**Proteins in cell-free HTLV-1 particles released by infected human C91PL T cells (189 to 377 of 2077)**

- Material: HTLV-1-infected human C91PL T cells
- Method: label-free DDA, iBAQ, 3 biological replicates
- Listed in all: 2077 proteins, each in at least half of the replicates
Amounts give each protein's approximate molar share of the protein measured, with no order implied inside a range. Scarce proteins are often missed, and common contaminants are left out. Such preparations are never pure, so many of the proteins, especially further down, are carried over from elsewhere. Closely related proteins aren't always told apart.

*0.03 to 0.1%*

| gene name | protein | usual location |
| --- | --- | --- |
| ABHD17A | Alpha/beta hydrolase domain-containing protein 17A | cell membrane and endosome membrane |
| ACSL4 | Long-chain-fatty-acid--CoA ligase 4 | mitochondrion and peroxisome |
| ACTR2 | Actin-related protein 2 | cytoplasm and cytoskeleton |
| ADAM10 | Disintegrin and metalloproteinase domain-containing protein 10 | cell membrane and Golgi |
| AFM | Afamin | secreted |
| ALDOC | Fructose-bisphosphate aldolase C |  |
| AP2S1 | AP-2 complex subunit sigma | cell membrane and membrane |
| ARPC3 | Actin-related protein 2/3 complex subunit 3 | cytoplasm and cytoskeleton |
| ARPC4 | Actin-related protein 2/3 complex subunit 4 | cytoplasm and cytoskeleton |
| ASS1 | Argininosuccinate synthase | cytoplasm and cytosol |
| ATIC | Bifunctional purine biosynthesis protein ATIC | cytoplasm and cytosol |
| ATP5F1B | ATP synthase F(1) complex subunit beta, mitochondrial | mitochondrion |
| ATP6V0C | V-type proton ATPase 16 kDa proteolipid subunit c | cytoplasmic vesicle and clathrin-coated vesicle membrane |
| BRK1 | Protein BRICK1 | cytoplasm and cytoskeleton |
| BROX | BRO1 domain-containing protein BROX | nucleus |
| C1QTNF3 | Complement C1q tumor necrosis factor-related protein 3 | secreted |
| CACYBP | Calcyclin-binding protein | nucleus and cytoplasm |
| CALM3/CALM2/CALM1 | Calmodulin-3 | cytoplasm and cytoskeleton |
| CAP1 | Adenylyl cyclase-associated protein 1 | cell membrane |
| CAPG | Macrophage-capping protein | nucleus and cytoplasm |
| CAPNS1 | Calpain small subunit 1 | cytoplasm and cell membrane |
| CAPZA1 | F-actin-capping protein subunit alpha-1 | cytoplasm and cytoskeleton |
| CAV1 | Caveolin-1 | Golgi and cell membrane |
| CCL22 | C-C motif chemokine 22 | secreted |
| CCR7 | C-C chemokine receptor type 7 | cell membrane |
| CCT2 | T-complex protein 1 subunit beta | cytoplasm |
| CCT3 | T-complex protein 1 subunit gamma | cytoplasm |
| CCT5 | T-complex protein 1 subunit epsilon | cytoplasm and cytoskeleton |
| CCT6A | T-complex protein 1 subunit zeta | cytoplasm |
| CCT7 | T-complex protein 1 subunit eta | cytoplasm |
| CCT8 | T-complex protein 1 subunit theta | cytoplasm and cytoskeleton |
| CD151 | CD151 antigen | cell membrane |
| CD37 | Leukocyte antigen CD37 | cell membrane |
| CD47 | Leukocyte surface antigen CD47 | cell membrane |
| CD55 | Complement decay-accelerating factor | cell membrane and secreted |
| CD59 | CD59 glycoprotein | cell membrane and secreted |
| CD80 | T-lymphocyte activation antigen CD80 | cell membrane |
| CHMP1B | Charged multivesicular body protein 1b | cytoplasm and cytosol |
| CHMP2A | Charged multivesicular body protein 2a | late endosome membrane and nucleus |
| CHMP4A | Charged multivesicular body protein 4a | cytoplasmic vesicle membrane and late endosome membrane |
| CHMP5 | Charged multivesicular body protein 5 | cytoplasm and cytosol |
| CLDN18 | Claudin-18 | cell junction and tight junction |
| CMPK1 | UMP-CMP kinase | nucleus and cytoplasm |
| COTL1 | Coactosin-like protein | cytoplasm and cytoskeleton |
| CRIP1 | Cysteine-rich protein 1 |  |
| CYRIB | CYFIP-related Rac1 interactor B | membrane and mitochondrion |
| DDX5 | Probable ATP-dependent RNA helicase DDX5 | nucleus and nucleolus |
| DNAJA1 | DnaJ homolog subfamily A member 1 | membrane and cytoplasm |
| DPYSL2 | Dihydropyrimidinase-related protein 2 | cytoplasm and cytosol |
| EHD3 | EH domain-containing protein 3 | recycling endosome membrane and cell membrane |
| EIF5A/EIF5AL1 | Eukaryotic translation initiation factor 5A-1 | cytoplasm and nucleus |
| EXOC3 | Exocyst complex component 3 | cytoplasm and perinuclear region |
| FAS | Tumor necrosis factor receptor superfamily member 6 | cell membrane and membrane raft |
| FASN | Fatty acid synthase | cytoplasm and melanosome |
| FERMT3 | Fermitin family homolog 3 | cell projection and podosome |
| FLOT2 | Flotillin-2 | cell membrane and membrane |
| FN1 | Fibronectin | secreted and extracellular space |
| FTH1 | Ferritin heavy chain | cytoplasm and lysosome |
| GGT1/GGT3P/GGT2P | Glutathione hydrolase 1 proenzyme | cell membrane |
| GNA13 | Guanine nucleotide-binding protein subunit alpha-13 | cell membrane and melanosome |
| GNG12 | Guanine nucleotide-binding protein G(I)/G(S)/G(O) subunit gamma-12 | cell membrane |
| GNG2 | Guanine nucleotide-binding protein G(I)/G(S)/G(O) subunit gamma-2 | cell membrane |
| GP1BB | Platelet glycoprotein Ib beta chain | membrane |
| H1-4 | Histone H1.4 | nucleus and chromosome |
| HCLS1 | Hematopoietic lineage cell-specific protein | membrane and cytoplasm |
| HLA-DQA1 | HLA class II histocompatibility antigen, DQ alpha 1 chain | cell membrane and endoplasmic reticulum |
| HLA-DQB1 | HLA class II histocompatibility antigen, DQ beta 1 chain | cell membrane and endoplasmic reticulum |
| HLA-DRB1 | HLA class II histocompatibility antigen, DRB1 beta chain | cell membrane and endoplasmic reticulum |
| HMGCS1 | Hydroxymethylglutaryl-CoA synthase, cytoplasmic | cytoplasm |
| HNRNPC | Heterogeneous nuclear ribonucleoproteins C1/C2 | nucleus |
| HNRNPK | Heterogeneous nuclear ribonucleoprotein K | cytoplasm and nucleus |
| HSPA9 | Stress-70 protein, mitochondrial | mitochondrion and nucleus |
| HSPD1 | 60 kDa heat shock protein, mitochondrial | mitochondrion |
| ILK | Scaffold protein ILK | cell junction and focal adhesion |
| KPNB1 | Importin subunit beta-1 | cytoplasm and nucleus |
| KRAS | GTPase KRas | cell membrane and endomembrane system |
| LIMS1 | LIM and senescent cell antigen-like-containing domain protein 1 | cell junction and focal adhesion |
| MDH2 | Malate dehydrogenase, mitochondrial | mitochondrion |
| MIF | Macrophage migration inhibitory factor | secreted and cytoplasm |
| MOB1A/MOB1B | MOB kinase activator 1A |  |
| MTHFD1 | C-1-tetrahydrofolate synthase, cytoplasmic | cytoplasm |
| MVB12A | Multivesicular body subunit 12A | cytoplasm and nucleus |
| MYH10 | Myosin-10 | cell projection and lamellipodium |
| MYO1G | Unconventional myosin-Ig | cell membrane and cell projection |
| NPM1 | Nucleophosmin | nucleus and nucleolus |
| NRAS | GTPase NRas | cell membrane and Golgi |
| PABPC1/PABPC3 | Polyadenylate-binding protein 1 | cytoplasm and stress granule |
| PAICS | Bifunctional phosphoribosylaminoimidazole carboxylase/phosphoribosylaminoimidazole succinocarboxamide synthetase |  |
| PARK7 | Parkinson disease protein 7 | cell membrane and cytoplasm |
| PARVB | Beta-parvin | cell junction and focal adhesion |
| PCBP1 | Poly(rC)-binding protein 1 | nucleus and cytoplasm |
| PCBP2 | Poly(rC)-binding protein 2 | nucleus and cytoplasm |
| PCK2 | Phosphoenolpyruvate carboxykinase [GTP], mitochondrial | mitochondrion |
| PEBP1 | Phosphatidylethanolamine-binding protein 1 | cytoplasm |
| PFKP | ATP-dependent 6-phosphofructokinase, platelet type | cytoplasm |
| PGD | 6-phosphogluconate dehydrogenase, decarboxylating | cytoplasm |
| PLEK | Pleckstrin |  |
| PLXNB2 | Plexin-B2 | cell membrane |
| PPP2CA/PPP2CB | Serine/threonine-protein phosphatase 2A catalytic subunit alpha isoform | cytoplasm and nucleus |
| PRDX6 | Peroxiredoxin-6 | cytoplasm and lysosome |
| PSMA7 | Proteasome subunit alpha type-7 | cytoplasm and nucleus |
| PSME1 | Proteasome activator complex subunit 1 |  |
| PSME2 | Proteasome activator complex subunit 2 |  |
| PTPRC | Receptor-type tyrosine-protein phosphatase C | cell membrane and membrane raft |
| RAB14 | Ras-related protein Rab-14 | recycling endosome and early endosome membrane |
| RAB2A | Ras-related protein Rab-2A | endoplasmic reticulum and melanosome |
| RAB35 | Ras-related protein Rab-35 | cell membrane and membrane |
| RAB5A | Ras-related protein Rab-5A | cell membrane and early endosome membrane |
| RACK1 | Small ribosomal subunit protein RACK1 | cell membrane and cytoplasm |
| RAP2C | Ras-related protein Rap-2c | cytoplasm and recycling endosome membrane |
| RPL10 | Large ribosomal subunit protein uL16 | cytoplasm |
| RPL10A | Large ribosomal subunit protein uL1 | cytoplasm |
| RPL11 | Large ribosomal subunit protein uL5 | nucleus and nucleolus |
| RPL12 | Large ribosomal subunit protein uL11 | cytoplasm |
| RPL13A | Large ribosomal subunit protein uL13 | cytoplasm |
| RPL15 | Large ribosomal subunit protein eL15 | cytoplasm |
| RPL17 | Large ribosomal subunit protein uL22 | cytoplasm |
| RPL18A | Large ribosomal subunit protein eL20 | cytoplasm |
| RPL23 | Large ribosomal subunit protein uL14 | cytoplasm |
| RPL24 | Large ribosomal subunit protein eL24 | cytoplasm |
| RPL27 | Large ribosomal subunit protein eL27 | cytoplasm and cytosol |
| RPL27A | Large ribosomal subunit protein uL15 | cytoplasm |
| RPL28 | Large ribosomal subunit protein eL28 | cytoplasm |
| RPL3 | Large ribosomal subunit protein uL3 | nucleus and nucleolus |
| RPL35 | Large ribosomal subunit protein uL29 | cytoplasm |
| RPL37A | Large ribosomal subunit protein eL43 | cytoplasm |
| RPL4 | Large ribosomal subunit protein uL4 | cytoplasm |
| RPL5 | Large ribosomal subunit protein uL18 | cytoplasm and nucleus |
| RPL6 | Large ribosomal subunit protein eL6 | cytoplasm and cytosol |
| RPL7 | Large ribosomal subunit protein uL30 | cytoplasm |
| RPL7A | Large ribosomal subunit protein eL8 | cytoplasm |
| RPL9 | Large ribosomal subunit protein uL6 | cytoplasm |
| RPLP1 | Large ribosomal subunit protein P1 |  |
| RPS18 | Small ribosomal subunit protein uS13 | cytoplasm |
| RPS2 | Small ribosomal subunit protein uS5 | cytoplasm and nucleus |
| RPS3 | Small ribosomal subunit protein uS3 | cytoplasm and nucleus |
| RPS3A | Small ribosomal subunit protein eS1 | cytoplasm and nucleus |
| RPS5 | Small ribosomal subunit protein uS7 | cytoplasm and nucleus |
| RPS7 | Small ribosomal subunit protein eS7 | cytoplasm and cytoskeleton |
| RSU1 | Ras suppressor protein 1 |  |
| S100A1 | Protein S100-A1 | cytoplasm and sarcoplasmic reticulum |
| S100A4 | Protein S100-A4 | secreted and nucleus |
| SAMM50 | Sorting and assembly machinery component 50 homolog | mitochondrion and cytoplasm |
| SCAMP3 | Secretory carrier-associated membrane protein 3 | membrane |
| SDC4 | Syndecan-4 | membrane and secreted |
| SEC31A | Protein transport protein Sec31A | cytoplasm and cytoplasmic vesicle |
| SEPTIN7 | Septin-7 | cytoplasm and chromosome |
| SERINC1 | Serine incorporator 1 | endoplasmic reticulum |
| SERPING1 | Plasma protease C1 inhibitor | secreted |
| SLC16A1 | Monocarboxylate transporter 1 | cell membrane and basolateral cell membrane |
| SLC1A4 | Neutral amino acid transporter A | membrane and melanosome |
| SLC43A3 | Equilibrative nucleobase transporter 1 | basolateral cell membrane |
| SLC7A1 | High affinity cationic amino acid transporter 1 | cell membrane |
| SLC7A5 | Large neutral amino acids transporter small subunit 1 | apical cell membrane and cell membrane |
| SNAP23 | Synaptosomal-associated protein 23 | cell membrane and synapse |
| SORD | Sorbitol dehydrogenase | mitochondrion and cell projection |
| SPARC | SPARC | secreted and extracellular space |
| SRI | Sorcin | cytoplasm and sarcoplasmic reticulum membrane |
| SRP14 | Signal recognition particle 14 kDa protein | cytoplasm |
| SSBP1 | Single-stranded DNA-binding protein, mitochondrial | mitochondrion |
| STEAP3 | Metalloreductase STEAP3 | endosome membrane |
| STX4 | Syntaxin-4 | cell membrane and cell projection |
| TDRD7 | Tudor domain-containing protein 7 | cytoplasm |
| TKT | Transketolase |  |
| TNFAIP2 | Tumor necrosis factor alpha-induced protein 2 |  |
| TNFAIP8 | Tumor necrosis factor alpha-induced protein 8 | cytoplasm |
| TRIP10 | Cdc42-interacting protein 4 | cytoplasm and cytoskeleton |
| TSG101 | Tumor susceptibility gene 101 protein | cytoplasm and early endosome membrane |
| TSPAN33 | Tetraspanin-33 | cell membrane and cell junction |
| TUBA1A/TUBA3D/TUBA3C | Tubulin alpha-1A chain | cytoplasm and cytoskeleton |
| TUBB2A | Tubulin beta-2A chain | cytoplasm and cytoskeleton |
| TXN | Thioredoxin | nucleus and cytoplasm |
| UBA1 | Ubiquitin-like modifier-activating enzyme 1 | cytoplasm and mitochondrion |
| UBE2N | Ubiquitin-conjugating enzyme E2 N | nucleus and cytoplasm |
| VAMP2 | Vesicle-associated membrane protein 2 | cytoplasmic vesicle and secretory vesicle |
| VAMP7 | Vesicle-associated membrane protein 7 | cytoplasmic vesicle and secretory vesicle membrane |
| VAMP8 | Vesicle-associated membrane protein 8 | lysosome and early endosome membrane |
| VCL | Vinculin | cell membrane and cell junction |
| VCP | Transitional endoplasmic reticulum ATPase | cytoplasm and cytosol |
| VIM | Vimentin | cytoplasm and cytoskeleton |
| VNN1 | Pantetheinase | cell membrane |
| VNN2 | Pantetheine hydrolase VNN2 | cell membrane |
| VTA1 | Vacuolar protein sorting-associated protein VTA1 homolog | cytoplasm and endosome membrane |
| WARS1 | Tryptophan--tRNA ligase, cytoplasmic | cytoplasm |
| WDR1 | WD repeat-containing protein 1 | cytoplasm and cytoskeleton |
| YARS1 | Tyrosine--tRNA ligase, cytoplasmic | cytoplasm and nucleus |
| YWHAB | 14-3-3 protein beta/alpha | cytoplasm and melanosome |
| YWHAG | 14-3-3 protein gamma | cytoplasm and cytosol |
| YWHAQ | 14-3-3 protein theta | cytoplasm |